Whole-cell proteome of cultured Anaeramoeba flamelloides BUSSELTON2 with its associated bacteria [1-430 of 3871]

Anaeramoeba flamelloides is a free-living anaerobic marine amoeboflagellate. Its genome carries an unusually large number of inteins, self-splicing protein elements that are cut out of their host proteins after translation. The BUSSELTON2 strain was grown in artificial seawater with a little Luria broth, and it lives together with a sulfate-reducing Desulfobacter symbiont and other bacteria. Whole adherent cells were harvested, digested with trypsin and LysC, and identified against a database of amoeba proteins, including intein sequences, and proteins of the co-cultured bacteria.

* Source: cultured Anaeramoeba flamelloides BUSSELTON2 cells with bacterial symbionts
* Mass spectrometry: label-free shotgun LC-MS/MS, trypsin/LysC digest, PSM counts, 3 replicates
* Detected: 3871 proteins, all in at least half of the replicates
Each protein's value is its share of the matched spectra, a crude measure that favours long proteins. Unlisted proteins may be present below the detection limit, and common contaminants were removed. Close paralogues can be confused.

Alpha-actinin sarcomeric-like protein (M0812_30204): 0.4%; pyruvate dehydrogenase (NADP(+)) (M0812_11061): 0.37%; pyruvate dehydrogenase (NADP(+)) (M0812_09802): 0.36%; Glycerol-3-phosphate dehydrogenase (M0812_19476): 0.36%; Alpha-actinin sarcomeric-like protein (M0812_00279): 0.35%; glutamate dehydrogenase (NADP(+)) (M0812_11979): 0.34%; Alpha-actinin sarcomeric-like protein (M0812_12524): 0.32%; Glycerol-3-phosphate dehydrogenase (M0812_14642): 0.32%; Alpha-actinin sarcomeric-like protein (M0812_05948): 0.32%.
MAG: chaperonin GroEL (WDP85914.1) from Desulfobacter sp.: 0.32%; Pyruvate, phosphate dikinase (M0812_03550): 0.31%; Glutamate dehydrogenase (M0812_18842): 0.31%; Glutamate dehydrogenase (M0812_15525): 0.3%; Pyruvate, phosphate dikinase (M0812_23513): 0.3%; Glutamate dehydrogenase (M0812_11532): 0.29%; Alpha-actinin sarcomeric-like protein (M0812_24899): 0.29%; Alpha-actinin sarcomeric-like protein (M0812_14364): 0.29%; Pyruvate, phosphate dikinase (M0812_15700): 0.29%.
Alpha-actinin sarcomeric-like protein (M0812_01386): 0.28%; Btb/poz domain-containing (M0812_06109): 0.27%; Alpha-actinin sarcomeric-like protein (M0812_00607): 0.27%; Btb/poz domain-containing (M0812_08296): 0.27%; dihydropyrimidine dehydrogenase (NADP(+)) (M0812_22335): 0.26%; Btb/poz domain-containing (M0812_03467): 0.25%; Btb/poz domain-containing (M0812_01687): 0.24%; Pyruvate-flavodoxin oxidoreductase-related (M0812_07285): 0.24%; dihydropyrimidine dehydrogenase (NADP(+)) (M0812_21969): 0.24%.
Glycerol-3-phosphate dehydrogenase (M0812_20634): 0.24%; Glycerol-3-phosphate dehydrogenase (M0812_24529): 0.23%; Pyruvate-flavodoxin oxidoreductase-related (M0812_12090): 0.23%; pyruvate dehydrogenase (NADP(+)) (M0812_07170): 0.23%; N-acetyl-D-glucosamine kinase (M0812_09482): 0.23%; Actin (M0812_04362): 0.22%; MAG: adenylyl-sulfate reductase subunit alpha (WDP84583.1) from Desulfobacter sp.: 0.22%; Clathrin heavy chain (M0812_07333): 0.22%; GTPase (M0812_12334): 0.21%.
glutamate dehydrogenase (NADP(+)) (M0812_00364): 0.21%; Pyruvate-flavodoxin oxidoreductase-related (M0812_04250): 0.21%; GTPase (M0812_04468): 0.2%; propionyl-CoA carboxylase (M0812_09426): 0.2%; Clathrin heavy chain (M0812_04312): 0.2%; propionyl-CoA carboxylase (M0812_09341): 0.2%; Alpha-actinin-2 (M0812_22521): 0.2%; Pyruvate, phosphate dikinase (M0812_19415): 0.19%; Pep-cterm sorting domain-containing protein (M0812_24181): 0.19%.
Pep-cterm sorting domain-containing protein (M0812_17644): 0.19%; Glyceraldehyde-3-phosphate dehydrogenase (M0812_19628): 0.19%; N-acetyl-D-glucosamine kinase (M0812_21782): 0.19%; Alpha-actinin-2 (M0812_24968): 0.19%; N-acetyl-D-glucosamine kinase (M0812_15446): 0.19%; propionyl-CoA carboxylase (M0812_02125): 0.19%; Pep-cterm sorting domain-containing protein (M0812_20196): 0.19%; Glutamate dehydrogenase (M0812_11341): 0.19%; Alpha-actinin-2 (M0812_05871): 0.19%.
propionyl-CoA carboxylase (M0812_02202): 0.19%; Pyruvate-flavodoxin oxidoreductase-related (M0812_14114): 0.19%; Pep-cterm sorting domain-containing protein (M0812_10010): 0.18%; Alpha-actinin-2 (M0812_24922): 0.18%; Succinate--CoA ligase [ADP-forming] subunit beta, mitochondrial (M0812_16733): 0.18%; Glycerol-3-phosphate dehydrogenase [NAD(+)] (M0812_23124): 0.18%; Eukaryotic translation elongation factor 2 (M0812_08156): 0.17%; Eukaryotic translation elongation factor 2 (M0812_10601): 0.17%; Succinate--CoA ligase [ADP-forming] subunit beta, mitochondrial (M0812_17874): 0.17%.
glutamate dehydrogenase (NADP(+)) (M0812_18635): 0.17%; Villin (M0812_05915): 0.17%; Glycerol-3-phosphate dehydrogenase [NAD(+)] (M0812_27569): 0.17%; Elongation factor 1-alpha (M0812_17628): 0.17%; Glycerol-3-phosphate dehydrogenase (M0812_10966): 0.17%; L-lysine-epsilon aminotransferase (M0812_08563): 0.17%; Tip120 (M0812_08395): 0.17%; Eukaryotic translation elongation factor 2 (M0812_26010): 0.17%; Clustered mitochondria protein (M0812_18649): 0.17%.
MAG: sulfate adenylyltransferase (WDP85725.1) from Desulfobacter sp.: 0.16%; Transitional endoplasmic reticulum atpase (M0812_06622): 0.16%; Clathrin heavy chain (M0812_23825): 0.16%; Heat shock protein 90-1 (M0812_18254): 0.16%; Glutamate dehydrogenase (M0812_11906): 0.16%; Calcium-binding and coiled-coil domain-containing protein (M0812_09383): 0.16%; L-lysine-epsilon aminotransferase (M0812_25318): 0.16%; Transitional endoplasmic reticulum atpase (M0812_12978): 0.16%; Pep-cterm sorting domain-containing protein (M0812_26747): 0.16%.
Glutamate dehydrogenase (M0812_13108): 0.16%; Ankyrin repeat ph and sec7 domain containing protein secg-related (M0812_09067): 0.15%; Tip120 (M0812_08995): 0.15%; formate--tetrahydrofolate ligase (M0812_00092): 0.15%; Villin (M0812_05882): 0.15%; Glycerol-3-phosphate dehydrogenase (M0812_09854): 0.15%; Glutamate dehydrogenase (M0812_13319): 0.15%; Villin (M0812_06737): 0.15%; Tubulin beta chain (M0812_06131): 0.15%.
Glutamate dehydrogenase (M0812_01341): 0.15%; Serine hydroxymethyltransferase (M0812_00071): 0.15%; Iron hydrogenase (M0812_21816): 0.15%; Glutamate dehydrogenase (M0812_05598): 0.15%; Mediator of RNA polymerase ii transcription subunit 37c-related (M0812_04884): 0.15%; phosphopyruvate hydratase (M0812_28004): 0.15%; phosphopyruvate hydratase (M0812_27069): 0.15%; Aldehyde oxidase (M0812_03236): 0.14%; phosphopyruvate hydratase (M0812_10127): 0.14%.
Glycerol-3-phosphate dehydrogenase [NAD(+)] (M0812_08396): 0.14%; Elongation factor 1-alpha (M0812_19398): 0.14%; E1 ubiquitin-activating enzyme (M0812_30353): 0.14%; Iron hydrogenase (M0812_03146): 0.14%; MAG: F0F1 ATP synthase subunit alpha (WDP86732.1) from Desulfobacter sp.: 0.14%; Clustered mitochondria protein (M0812_04438): 0.14%; dihydropyrimidine dehydrogenase (NADP(+)) (M0812_02330): 0.14%; Propionyl-CoA carboxylase beta chain, mitochondrial (M0812_23983): 0.14%; L-lysine-epsilon aminotransferase (M0812_10898): 0.14%.
Iron hydrogenase (M0812_03531): 0.14%; Propionyl-CoA carboxylase beta chain, mitochondrial (M0812_18164): 0.14%; Tubulin beta chain (M0812_27202): 0.14%; alanine--glyoxylate transaminase (M0812_02673): 0.14%; Iron hydrogenase (M0812_02803): 0.14%; Plastin-3 (M0812_06844): 0.14%; Villin (M0812_08546): 0.14%; Mediator of RNA polymerase ii transcription subunit 37c-related (M0812_02570): 0.13%; Tubulin beta chain (M0812_24700): 0.13%.
Heat shock protein 90-1 (M0812_06070): 0.13%; Tip120 (M0812_28544): 0.13%; Heat shock protein 90-1 (M0812_17086): 0.13%; L-lysine-epsilon aminotransferase (M0812_23884): 0.13%; Mediator of RNA polymerase ii transcription subunit 37c-related (M0812_05275): 0.13%; Iron hydrogenase (M0812_26101): 0.13%; aldehyde dehydrogenase (NAD(+)) (M0812_00107): 0.13%; dihydropyrimidine dehydrogenase (NADP(+)) (M0812_09566): 0.13%; Cystathionine beta-synthase (M0812_10599): 0.13%.
Clustered mitochondria protein (M0812_07493): 0.13%; Cystathionine beta-synthase (M0812_10286): 0.13%; E1 ubiquitin-activating enzyme (M0812_28795): 0.13%; Propionyl-CoA carboxylase beta chain, mitochondrial (M0812_17008): 0.13%; aldehyde dehydrogenase (NAD(+)) (M0812_10992): 0.13%; MAG: pyruvate:ferredoxin (flavodoxin) oxidoreductase (WDP84354.1) from Desulfobacter sp.: 0.13%; Glutamate dehydrogenase (M0812_29448): 0.13%; MAG: dissimilatory-type sulfite reductase subunit beta (WDP85033.1) from Desulfobacter sp.: 0.13%; Elongation factor 1-alpha (M0812_10461): 0.13%.
pyruvate dehydrogenase (NADP(+)) (M0812_14654): 0.13%; NAD(P) transhydrogenase, mitochondrial (M0812_19709): 0.13%; E1 ubiquitin-activating enzyme (M0812_01330): 0.13%; Tubulin beta chain (M0812_02444): 0.13%; xanthine dehydrogenase (M0812_02690): 0.13%; Tip120 (M0812_01787): 0.13%; Mediator of RNA polymerase ii transcription subunit 37c-related (M0812_05841): 0.13%; pyruvate dehydrogenase (NADP(+)) (M0812_26085): 0.13%; Cytosol non-specific dipeptidase (M0812_22154): 0.12%.
MAG: CO dehydrogenase/CO-methylating acetyl-CoA synthase complex subunit beta (WDP85459.1) from Desulfobacter sp.: 0.12%; Cytosol non-specific dipeptidase (M0812_15823): 0.12%; 60 kDa heat shock protein (M0812_10535): 0.12%; Serine hydroxymethyltransferase (M0812_28350): 0.12%; Multifunctional fusion protein (M0812_21733): 0.12%; Calcium-transporting ATPase (M0812_05310): 0.12%; Complex I-75kD (M0812_15478): 0.12%; Plastin-3 (M0812_27553): 0.12%; Multifunctional fusion protein (M0812_21213): 0.12%.
60 kDa heat shock protein (M0812_10360): 0.12%; MAG: hydrogenase iron-sulfur subunit (WDP84581.1) from Desulfobacter sp.: 0.12%; Succinate--CoA ligase [ADP-forming] subunit beta, mitochondrial (M0812_23194): 0.12%; NEDD8-activating enzyme E1 regulatory subunit (M0812_07206): 0.12%; Phospholipid-transporting ATPase (M0812_27240): 0.12%; Anaerobic nitric oxide reductase flavorubredoxin (M0812_08049): 0.12%; Methylmalonyl-coa mutase (M0812_04999): 0.12%; pyruvate dehydrogenase (NADP(+)) (M0812_19487): 0.12%; 60 kDa heat shock protein (M0812_26969): 0.12%.
Mediator of RNA polymerase ii transcription subunit 37c-related (M0812_25039): 0.12%; 2-amino-3-ketobutyrate coenzyme A ligase, mitochondrial (M0812_01670): 0.12%; Heat shock protein 70 (M0812_25795): 0.12%; adenosine deaminase (M0812_07294): 0.12%; adenosine deaminase (M0812_04259): 0.11%; Pyridine nucleotide-disulfide oxidoreductase domain-containing (M0812_25340): 0.11%; 2-amino-3-ketobutyrate coenzyme A ligase, mitochondrial (M0812_25945): 0.11%; Acetyl-CoA hydrolase (M0812_19512): 0.11%; Coenzyme a disulfide reductase (M0812_29005): 0.11%.
alanine--glyoxylate transaminase (M0812_04986): 0.11%; 2-amino-3-ketobutyrate coenzyme A ligase, mitochondrial (M0812_19929): 0.11%; Coronin (M0812_28838): 0.11%; Cullin-1 (M0812_00147): 0.11%; Spry domain containing socs box protein (M0812_12543): 0.11%; Phage shock protein e-related protein (M0812_06470): 0.11%; Dipeptidyl peptidase 3 (M0812_15859): 0.11%; Coronin (M0812_10068): 0.11%; Cullin-1 (M0812_28286): 0.11%.
Succinate--CoA ligase [ADP-forming] subunit alpha, mitochondrial (M0812_04640): 0.11%; 2-amino-3-ketobutyrate coenzyme A ligase, mitochondrial (M0812_26514): 0.11%; Coronin (M0812_10800): 0.11%; MAG: dissimilatory-type sulfite reductase subunit alpha (WDP85032.1) from Desulfobacter sp.: 0.11%; Alcohol dehydrogenase (M0812_22772): 0.11%; Pyruvate-flavodoxin oxidoreductase-related (M0812_24358): 0.11%; Pyruvate-flavodoxin oxidoreductase-related (M0812_20800): 0.11%; MAG: formate--tetrahydrofolate ligase (WDP85462.1) from Desulfobacter sp.: 0.11%; Iron hydrogenase (M0812_29356): 0.11%.
MAG: nickel-dependent hydrogenase large subunit (WDP86717.1) from Desulfobacter sp.: 0.11%; 60 kDa heat shock protein (M0812_18484): 0.11%; MAG: chaperonin GroEL (WDP86310.1) from Desulfobacter sp.: 0.11%; von willebrand factor a domain-containing protein 5a (M0812_19327): 0.11%; Heat shock protein 70 (M0812_19274): 0.11%; 60 kDa heat shock protein (M0812_27892): 0.11%; Actin (M0812_07146): 0.11%; 60 kDa heat shock protein (M0812_11212): 0.11%; 60 kDa heat shock protein (M0812_11723): 0.11%.
formate--tetrahydrofolate ligase (M0812_22632): 0.11%; MAG: molecular chaperone DnaK (WDP84569.1) from Desulfobacter sp.: 0.11%; Dd-gdca protein (M0812_28963): 0.1%; Small ribosomal subunit protein eS1 (M0812_12369): 0.1%; Succinate--CoA ligase [ADP-forming] subunit alpha, mitochondrial (M0812_05996): 0.1%; MAG: anaerobic carbon-monoxide dehydrogenase catalytic subunit (WDP85460.1) from Desulfobacter sp.: 0.1%; Iron hydrogenase (M0812_22030): 0.1%; Methylmalonyl-coa mutase (M0812_02689): 0.1%; Aldehyde oxidase (M0812_23213): 0.1%.
Serine hydroxymethyltransferase (M0812_06949): 0.1%; Elongation factor 1-gamma (M0812_11596): 0.1%; ornithine carbamoyltransferase (M0812_14346): 0.1%; pyruvate dehydrogenase (NADP(+)) (M0812_21120): 0.099%; DUF1015 domain-containing protein (M0812_21954): 0.099%; Decarboxylating dehydrogenases-isocitrate isopropylmalate tartrate (M0812_21900): 0.098%; pyruvate dehydrogenase (NADP(+)) (M0812_13941): 0.098%; ornithine carbamoyltransferase (M0812_00624): 0.098%; Phosphoserine aminotransferase (M0812_08607): 0.098%.
formate--tetrahydrofolate ligase (M0812_16269): 0.097%; Coa binding domain containing protein (M0812_21624): 0.097%; Elongation factor 1-gamma (M0812_19757): 0.096%; 60 kDa heat shock protein (M0812_19037): 0.096%; transketolase (M0812_00249): 0.096%; Cytosol non-specific dipeptidase (M0812_21742): 0.095%; transketolase (M0812_28196): 0.094%; Nad-dependent epimerase/dehydratase (M0812_20052): 0.094%; Peptidase m20 domain-containing protein (M0812_28861): 0.094%.
Decarboxylating dehydrogenases-isocitrate (M0812_15597): 0.093%; Elongation factor 1-gamma (M0812_18908): 0.093%; Guanine nucleotide-binding protein g(O) subunit alpha (M0812_28839): 0.093%; Acetyl-CoA hydrolase (M0812_22316): 0.093%; Acetyl-CoA hydrolase (M0812_15955): 0.093%; Rab GDP dissociation inhibitor (M0812_24311): 0.093%; Tubulin alpha chain (M0812_13547): 0.093%; Iron hydrogenase (M0812_15716): 0.092%; methylmalonate-semialdehyde dehydrogenase (CoA acylating) (M0812_09554): 0.092%.
Nad-dependent epimerase/dehydratase (M0812_04204): 0.092%; Branched-chain-amino-acid aminotransferase (M0812_01210): 0.092%; Branched-chain-amino-acid aminotransferase (M0812_05488): 0.091%; Nad-dependent epimerase/dehydratase (M0812_12881): 0.091%; MAG: Ni/Fe hydrogenase subunit alpha (WDP87522.1) from Desulfobacter sp.: 0.09%; Acetyl-CoA hydrolase (M0812_14679): 0.09%; phosphoenolpyruvate carboxykinase (GTP) (M0812_09738): 0.09%; MAG: F0F1 ATP synthase subunit beta (WDP86730.1) from Desulfobacter sp.: 0.089%; Actin-related protein 2 (M0812_00788): 0.088%.
60S ribosomal protein L4 (M0812_06778): 0.088%; DUF1015 domain-containing protein (M0812_15644): 0.088%; Iron hydrogenase (M0812_03988): 0.087%; Serine hydroxymethyltransferase (M0812_27841): 0.086%; phosphoenolpyruvate carboxykinase (GTP) (M0812_11132): 0.085%; Uncharacterized protein (M0812_23847): 0.085%; Uncharacterized protein (M0812_17321): 0.085%; Serine hydroxymethyltransferase (M0812_22874): 0.085%; Cysteine proteinase (M0812_05394): 0.084%.
MAG: fumarate reductase flavoprotein subunit (WDP83841.1) from Desulfobacter sp.: 0.084%; Lysine--tRNA ligase (M0812_08069): 0.084%; Actin-related protein 2 (M0812_04721): 0.084%; Probable threonine--tRNA ligase, cytoplasmic (M0812_20483): 0.084%; glycine dehydrogenase (aminomethyl-transferring) (M0812_10018): 0.083%; Calcium-transporting ATPase (M0812_01033): 0.083%; glycine dehydrogenase (aminomethyl-transferring) (M0812_14972): 0.083%; Villin (M0812_21050): 0.083%; Uncharacterized protein (M0812_01722): 0.083%.
M18 family aminopeptidase 1-related (M0812_00968): 0.083%; Glutamine synthetase (M0812_14639): 0.082%; Small ribosomal subunit protein eS1 (M0812_16744): 0.082%; dihydropyrimidinase (M0812_28704): 0.082%; Probable threonine--tRNA ligase, cytoplasmic (M0812_06731): 0.082%; 60S ribosomal protein L3 (M0812_13560): 0.082%; 60S ribosomal protein L3 (M0812_16464): 0.082%; 60S ribosomal protein L3 (M0812_03292): 0.081%; Aminotransferase class I/classII large domain-containing protein (M0812_13423): 0.081%.
leucine--tRNA ligase (M0812_09910): 0.081%; glycine dehydrogenase (aminomethyl-transferring) (M0812_06334): 0.08%; Glyceraldehyde-3-phosphate dehydrogenase (M0812_07641): 0.08%; Dystroglycan-type cadherin-like domain-containing protein (M0812_12224): 0.08%; glycine dehydrogenase (aminomethyl-transferring) (M0812_06516): 0.08%; 60S ribosomal protein L4 (M0812_20433): 0.08%; methylmalonate-semialdehyde dehydrogenase (CoA acylating) (M0812_09614): 0.08%; Cysteine proteinase (M0812_29922): 0.08%; 14-3-3-like protein gf14 omicron (M0812_15289): 0.08%.
Cellulose synthase operon protein c (M0812_19240): 0.079%; Anillin (M0812_18040): 0.079%; Peptidase m20 domain-containing protein (M0812_30290): 0.079%; Cysteine proteinase (M0812_16609): 0.078%; Adenosylhomocysteinase (M0812_29479): 0.078%; Glyceraldehyde-3-phosphate dehydrogenase (M0812_04588): 0.078%; Cytosol non-specific dipeptidase (M0812_15415): 0.078%; Elongation factor 1-gamma (M0812_19601): 0.078%; alanine--glyoxylate transaminase (M0812_29702): 0.078%.
MAG: hypothetical protein HUN05_09205 (WDP85290.1) from Desulfobacter sp.: 0.077%; Tetratricopeptide repeat protein (M0812_15154): 0.077%; Probable threonine--tRNA ligase, cytoplasmic (M0812_08532): 0.077%; glycine dehydrogenase (aminomethyl-transferring) (M0812_20967): 0.077%; inositol-3-phosphate synthase (M0812_20422): 0.076%; CCT-theta (M0812_12273): 0.076%; isoleucine--tRNA ligase (M0812_24706): 0.076%; glutamine--tRNA ligase (M0812_20873): 0.076%; proline--tRNA ligase (M0812_20825): 0.076%.
MAG: CoB--CoM heterodisulfide reductase iron-sulfur subunit A family protein (WDP87517.1) from Desulfobacter sp.: 0.076%; Unconventional myosin-ie (M0812_08347): 0.076%; L-threonine 3-dehydrogenase, mitochondrial (M0812_18113): 0.075%; Long-chain-fatty-acid--coa ligase (M0812_28968): 0.075%; Aminomethyltransferase (M0812_08235): 0.075%; CCT-theta (M0812_23436): 0.074%; Rab GDP dissociation inhibitor (M0812_28488): 0.074%; branched-chain-amino-acid transaminase (M0812_15032): 0.074%; CCT-theta (M0812_12153): 0.074%.
Rab GDP dissociation inhibitor (M0812_25148): 0.074%; thioredoxin-dependent peroxiredoxin (M0812_06859): 0.073%; ornithine carbamoyltransferase (M0812_15103): 0.073%; Substrate carrier family protein a (M0812_13919): 0.073%; MAG: elongation factor Tu (WDP87189.1) from Desulfobacter sp.: 0.073%; methylmalonate-semialdehyde dehydrogenase (CoA acylating) (M0812_29574): 0.073%; Adenosylhomocysteinase (M0812_13693): 0.072%; Uncharacterized protein (M0812_22581): 0.072%; T-complex protein 1 subunit delta (M0812_00926): 0.072%.
14-3-3 family protein (M0812_08478): 0.072%; Succinate--CoA ligase [ADP-forming] subunit beta, mitochondrial (M0812_27196): 0.072%; 60S ribosomal protein L3 (M0812_10549): 0.072%; Diflavin flavoprotein a 2-related (M0812_15670): 0.072%; Aminohydrolase ssna-related (M0812_17562): 0.072%; Substrate carrier family protein a (M0812_07092): 0.072%; Nad-dependent epimerase/dehydratase (M0812_17729): 0.072%; Ribosomal protein L5-RELATED (M0812_20785): 0.071%; thioredoxin-dependent peroxiredoxin (M0812_05609): 0.071%.
thioredoxin-dependent peroxiredoxin (M0812_07426): 0.071%; Thioredoxin-like protein (M0812_18563): 0.071%; Adenosylhomocysteinase (M0812_26728): 0.07%; Alanine--tRNA ligase (M0812_17037): 0.07%; NADH dehydrogenase [ubiquinone] flavoprotein 1, mitochondrial (M0812_09046): 0.07%; Phage shock protein e-related protein (M0812_06374): 0.07%; T-complex protein 1 subunit epsilon (M0812_27273): 0.07%; NEDD8-activating enzyme E1 catalytic subunit (M0812_19134): 0.069%; NEDD8-activating enzyme E1 catalytic subunit (M0812_03193): 0.069%.
T-complex protein 1 subunit eta (M0812_23050): 0.069%; Serine/threonine-protein phosphatase 2a 65 kDa regulatory subunit a beta isoform (M0812_02926): 0.069%; MAG: polyribonucleotide nucleotidyltransferase (WDP84603.1) from Desulfobacter sp.: 0.068%; Anaerobic nitric oxide reductase flavorubredoxin (M0812_15208): 0.068%; Severin (M0812_02355): 0.068%; phosphoglycerate mutase (2,3-diphosphoglycerate-dependent) (M0812_26484): 0.068%; T-complex protein 1 subunit gamma (M0812_02225): 0.068%; Uncharacterized protein (M0812_01138): 0.068%; Severin (M0812_09592): 0.067%.
alpha-glucosidase (M0812_10115): 0.067%; MAG: elongation factor G (WDP86341.1) from Desulfobacter sp.: 0.067%; dihydropyrimidine dehydrogenase (NADP(+)) (M0812_20086): 0.067%; Acetyl-coa hydrolase-related (M0812_14819): 0.067%; Ras gtpase-activating protein (M0812_13565): 0.067%; Dynein heavy chain, cytoplasmic (M0812_03142): 0.067%; leucine--tRNA ligase (M0812_10951): 0.066%; thioredoxin-dependent peroxiredoxin (M0812_06730): 0.066%; MAG: manganese-dependent inorganic pyrophosphatase (WDP85478.1) from Desulfobacter sp.: 0.066%.
MAG: acetyl-CoA decarbonylase/synthase complex subunit delta (WDP85461.1) from Desulfobacter sp.: 0.066%; Valine--tRNA ligase, mitochondrial (M0812_24244): 0.066%; Coa binding domain containing protein (M0812_15288): 0.066%; Acetyl-coa hydrolase-related (M0812_03806): 0.066%; fructose-bisphosphate aldolase (M0812_09647): 0.066%; Ras gtpase-activating protein (M0812_21538): 0.066%; MAG: CoB--CoM heterodisulfide reductase iron-sulfur subunit A family protein (WDP86788.1) from Desulfobacter sp.: 0.065%; 14-3-3 family protein (M0812_05787): 0.065%; Unconventional myosin-ie (M0812_28615): 0.065%.
Sporulenol synthase (M0812_12004): 0.065%; Branched-chain-amino-acid aminotransferase (M0812_21358): 0.065%; NADH dehydrogenase [ubiquinone] flavoprotein 1, mitochondrial (M0812_22700): 0.064%; MAG: CoB--CoM heterodisulfide reductase iron-sulfur subunit A family protein (WDP84582.1) from Desulfobacter sp.: 0.064%; T-complex protein 1 subunit gamma (M0812_17937): 0.064%; Nad-dependent epimerase/dehydratase (M0812_04389): 0.064%; Nad-dependent epimerase/dehydratase (M0812_07408): 0.064%; Iron hydrogenase (M0812_14957): 0.064%; Response regulator aspartate phosphatase g (M0812_08143): 0.063%.
Uncharacterized protein (M0812_27397): 0.063%; MAG: OmpA family protein (WDP84520.1) from Desulfobacter sp.: 0.063%; Acetyl-coa hydrolase-related (M0812_10729): 0.063%; Adenylate kinase (M0812_23450): 0.062%; Phosphatidylglycerol/phosphatidylinositol transfer protein (M0812_01164): 0.062%; Cytosol non-specific dipeptidase (M0812_04707): 0.062%; MAG: hypothetical protein HUN05_11630 (WDP85698.1) from Desulfobacter sp.: 0.062%; F-actin-capping protein subunit beta (M0812_10209): 0.062%; fructose-bisphosphate aldolase (M0812_05848): 0.062%.
T-complex protein 1 subunit epsilon (M0812_04710): 0.062%; CCT-theta (M0812_03459): 0.062%; Calcium-transporting ATPase (M0812_11478): 0.062%; Hsp70-hsp90 organizing protein (M0812_20301): 0.062%; MAG: molecular chaperone HtpG (WDP84744.1) from Desulfobacter sp.: 0.062%; Aminomethyltransferase (M0812_28727): 0.062%; glycine dehydrogenase (aminomethyl-transferring) (M0812_16060): 0.061%; von willebrand factor a domain-containing protein 5a (M0812_26922): 0.061%; BTB domain-containing protein (M0812_00271): 0.061%.
MAG: 3-hydroxyacyl-CoA dehydrogenase/enoyl-CoA hydratase family protein (WDP83918.1) from Desulfobacter sp.: 0.061%; phenylalanine--tRNA ligase (M0812_25223): 0.061%; NADH dehydrogenase [ubiquinone] flavoprotein 1, mitochondrial (M0812_01829): 0.061%; Thioredoxin-like protein (M0812_15373): 0.061%; MAG: 30S ribosomal protein S1 (WDP86187.1) from Desulfobacter sp.: 0.061%; fructose-bisphosphate aldolase (M0812_00775): 0.061%; Uncharacterized protein (M0812_19000): 0.061%; Actin-related protein (M0812_24384): 0.061%; MAG: molybdopterin-dependent oxidoreductase (WDP86169.1) from Desulfobacter sp.: 0.061%.
MAG: branched-chain amino acid ABC transporter substrate-binding protein (WDP84231.1) from Desulfobacter sp.: 0.061%; RNA helicase (M0812_22069): 0.06%; purine-nucleoside phosphorylase (M0812_24339): 0.06%; acetyl-CoA C-acetyltransferase (M0812_12116): 0.06%; Dynein heavy chain, cytoplasmic (M0812_15910): 0.06%; Carbamate kinase (M0812_00786): 0.06%; Calcium-dependent lipid-binding (Calb domain) family protein (M0812_05969): 0.06%; Glutamate dehydrogenase (M0812_00139): 0.06%; Acetyl-coa hydrolase-related (M0812_09095): 0.06%.
Ankyrin repeat-containing protein (M0812_11768): 0.06%; NADH dehydrogenase [ubiquinone] flavoprotein 1, mitochondrial (M0812_16340): 0.06%; urocanate hydratase (M0812_30164): 0.06%; Aspartate aminotransferase yhdr-related (M0812_23476): 0.059%; C2 calcium-dependent membrane targeting (M0812_01321): 0.059%; Geranylgeranyl transferase type-2 subunit beta (M0812_13965): 0.059%; Xaa-pro dipeptidase (M0812_22605): 0.058%; Biotin and thiamine synthesis associated domain containing protein (M0812_13853): 0.058%; Methanogen homoaconitase large subunit (M0812_06847): 0.058%.
urocanate hydratase (M0812_12462): 0.058%; MAG: methylmalonyl-CoA mutase (WDP83846.1) from Desulfobacter sp.: 0.058%; Phosphoglycerate kinase (M0812_25151): 0.058%; Dynein heavy chain, cytoplasmic (M0812_15596): 0.058%; 60S acidic ribosomal protein P0 (M0812_14260): 0.058%; von willebrand factor a domain-containing protein 5a (M0812_19264): 0.058%; MAG: acyl-CoA dehydrogenase (WDP85762.1) from Desulfobacter sp.: 0.058%; COP9 signalosome complex subunit 4 (M0812_30043): 0.058%; Thioredoxin reductase (M0812_01288): 0.057%.
26s proteasome regulatory subunit (M0812_04597): 0.057%; Rubrerythrin-related (M0812_19700): 0.057%; NADH dehydrogenase [ubiquinone] flavoprotein 1, mitochondrial (M0812_13183): 0.057%; Glutamate dehydrogenase (M0812_25592): 0.057%; acetyl-CoA C-acetyltransferase (M0812_20906): 0.057%; Wd repeat-containing protein (M0812_27436): 0.057%; Hsc70cb isoform g-related (M0812_19427): 0.057%.

The most frequently detected amoeba proteins point to an anaerobic energy metabolism: pyruvate dehydrogenase (NADP+), pyruvate-flavodoxin oxidoreductase-related enzymes, pyruvate, phosphate dikinase and glycerol-3-phosphate dehydrogenase rank near the top, alongside many alpha-actinin-like cytoskeletal proteins. Among the bacterial proteins, GroEL and adenylyl-sulfate reductase stand out, and the latter fits sulfate reduction by the Desulfobacter partner. Many paralogous amoeba proteins have almost identical counts, probably because they share peptides, so the ranking of individual family members is uncertain.